Pseudomonas aeruginosa PA2915 Metallo-beta-lactamase domain-containing protein

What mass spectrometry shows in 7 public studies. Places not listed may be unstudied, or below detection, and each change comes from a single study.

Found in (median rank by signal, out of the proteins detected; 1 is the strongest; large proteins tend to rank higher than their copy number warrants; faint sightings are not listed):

- cultured cells | no. 1400 of 3100 (6 studies, 800 to 2100)
- cultured cells (Pseudomonas aeruginosa with Pseudomonas phage WCHPA-P1) | no. 2100 of 3400 (1 study)
- cultured cells (Pseudomonas aeruginosa with Pseudomonas phage phiKZ) | no. 2200 of 3300 (1 study)

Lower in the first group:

- Pseudomonas aeruginosa clinical isolate LESB58 grown in cation-adjusted Mueller-Hinton broth | carbenicillin (4 h) vs untreated 4 h control | 1.9x (n=4)